Gtpbp1 (GTP-binding protein 1) in Rattus norvegicus

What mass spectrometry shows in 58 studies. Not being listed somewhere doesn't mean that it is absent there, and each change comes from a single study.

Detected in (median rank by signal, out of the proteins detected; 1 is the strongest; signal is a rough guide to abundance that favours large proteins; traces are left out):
- blood: #350 of 1400 (1 study)
- thymus: #830 of 3800 (1 study)
- INS-1 cells: #960 of 5000 (1 study)
- INS-1E cells: #1100 of 6300 (2 studies, 890 to 1300)
- oligodendrocyte precursor cells: #910 of 3400 (1 study)
- heart ventricle: #820 of 2100 (1 study)
- INS-1 832/13 cells: #1000 of 3200 (1 study)
- PC12 cells: #1100 of 2900 (2 studies, 740 to 1500)
- cerebral cortex: #1500 of 3900 (1 study)
- R28 cells: #1600 of 4200 (1 study)
- left atrium: #1900 of 5600 (1 study)
- nucleus accumbens: #2000 of 5900 (2 studies, 1900 to 2000)
- right atrium: #1900 of 5700 (1 study)
- right ventricle: #1900 of 5300 (1 study)
- heart primordium: #2200 of 7200 (1 study)
- left ventricle: #2000 of 5400 (1 study)
- cortical neurons: #1900 of 4700 (1 study)
- heart left ventricle: #1700 of 3400 (3 studies, 1300 to 2200)
- lateral septum: #1800 of 3800 (1 study)
- primitive heart tube: #2500 of 7100 (1 study)
- cultured neuronal cells: #2300 of 6300 (1 study)
- brain: #2300 of 5700 (2 studies, 1400 to 3300)
- testis: #2000 of 4200 (2 studies, 1500 to 2500)
- cerebellum molecular layer: #2200 of 5100 (1 study)
- RCS cells: #1800 of 3400 (1 study)
- frontal cortex: #2400 of 5800 (2 studies, 2100 to 2700)
- neurointermediate lobe of pituitary: #2800 of 7400 (2 studies, 2500 to 3200)
- astrocytes: #2100 of 3700 (1 study)
- hippocampus: #2900 of 6800 (4 studies, 1300 to 3800)
- glomerulus: #2800 of 6200 (1 study)
- spermatids: #2300 of 4200 (1 study)
- spermatocytes: #2300 of 4300 (1 study)
- heart: #2400 of 4600 (5 studies, 2100 to 2600)
- Sertoli cells: #2400 of 4400 (1 study)
- medial prefrontal cortex: #2400 of 4500 (1 study)
- kidney tubules: #2900 of 5900 (1 study)
- lung: #3300 of 7600 (2 studies, 3100 to 3600)
- liver: #2800 of 5300 (2 studies, 2100 to 3600)
- medial amygdala: #2600 of 4500 (1 study)
- NR8383 cells: #3100 of 6000 (1 study)
- kidney: #3200 of 6200 (4 studies, 1800 to 3900)
- prostate: #2600 of 3900 (1 study)
- cardiomyocytes: #3200 of 5500 (1 study)
- spinal cord: #3300 of 5700 (4 studies, 1400 to 4700)
- cerebellar white matter: #3100 of 4900 (1 study)
- bone marrow mesenchymal stromal cells: #5100 of 7300 (1 study)

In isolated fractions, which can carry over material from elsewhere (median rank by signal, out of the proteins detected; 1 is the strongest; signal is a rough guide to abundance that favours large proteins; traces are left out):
- INS-1E cells, cytoplasm: #660 of 6800 (1 study)
- INS-1E cells, membranes: #2600 of 9300 (1 study)

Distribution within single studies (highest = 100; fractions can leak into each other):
- fractions of INS-1E cells: cytoplasm 100, whole 31, membranes 11, nucleus 4

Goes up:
- 7-day myotubes vs undifferentiated myoblasts — membrane-enriched fraction of rat L6 myoblast cell line differentiated into myotubes — 1.4x (n=3)

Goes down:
- angiotumoroid (tumor cells plus microvascular fragments) vs tumor cell spheroid — angiotumoroids of primary rat breast tumor cells co-cultured with adipose-derived microvascular fragments in low-attachment culture vs spheroids of primary rat breast tumor cells grown in low-attachment culture — 1.6x (n=4)
- angiotumoroid (tumor cells plus microvascular fragments) vs microvascular fragment spheroid — angiotumoroids of primary rat breast tumor cells co-cultured with adipose-derived microvascular fragments in low-attachment culture vs spheroids of rat adipose-derived microvascular fragments grown in low-attachment culture — 1.9x (n=4)
- Rbm20 knockout vs wild type — ventricular heart tissue of 3-week-old rats — 1.7x (n=8)

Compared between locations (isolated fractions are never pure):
- defect callus with scaffold vs contralateral bone, diabetic rats, 21 days — femoral bone tissue of rats — 1.7x lower (n=4)
- cytoplasm vs total lysate — Rattus norvegicus INS-1E cells — 2.2x higher (n=3)
- membrane fraction vs total lysate — Rattus norvegicus INS-1E cells — 3.3x lower (n=3)
- nucleus vs total lysate — Rattus norvegicus INS-1E cells — 6.6x lower (n=3)
- testis vs liver, both fresh frozen — Rattus norvegicus — 3.1x higher (n=4)
- testis vs kidney — Rattus norvegicus — 1.7x higher (n=4)

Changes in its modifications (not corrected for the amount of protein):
- S8 phosphorylation (D2XV59): hyperosmotic stress vs untreated — differentiated rat L6 myotubes — 5.4x lower (n=3)